Title: Bacillus subtilis gamP (PTS system glucosamine-specific EIICBA component) [P39816]

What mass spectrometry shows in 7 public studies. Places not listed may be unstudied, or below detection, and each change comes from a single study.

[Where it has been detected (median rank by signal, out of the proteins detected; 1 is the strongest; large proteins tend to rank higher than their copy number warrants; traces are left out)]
pellicle biofilm	rank 940 of 2500 (1 study)
cultured cells	rank 1100 of 1700 (5 studies, 700 to 1300)

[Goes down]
Bacillus subtilis PY79 wild-type cells; 3% ethanol (60 min) vs untreated: quantified only in WT untreated (n=3)
Bacillus subtilis PY79 cells with clean deletion of rsbRA-rsbS and all other stressosome components; 3% ethanol (60 min) vs untreated, in stressosome deletion strain: quantified only in Deletion untreated (n=3)
pellicle biofilm of Bacillus subtilis NCIB 3610; 20 h vs 8 h of biofilm growth: 7.1x (n=3)
pellicle biofilm of Bacillus subtilis NCIB 3610; 32 h vs 8 h of biofilm growth: 7.9x (n=3)